## EIF3D, Eukaryotic translation initiation factor 3 subunit D, Chlorocebus sabaeus

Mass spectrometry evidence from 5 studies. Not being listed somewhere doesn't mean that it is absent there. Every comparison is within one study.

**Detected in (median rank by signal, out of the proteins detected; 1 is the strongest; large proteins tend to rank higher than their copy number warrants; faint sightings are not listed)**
• Vero E6 cells; #590 of 5100 (2 studies, 130 to 1000)
• Vero E6 cells (Chlorocebus sabaeus with Severe acute respiratory syndrome coronavirus 2); #600 of 4300 (4 studies, 130 to 1000)
• COS-7 cells; #820 of 7900 (1 study)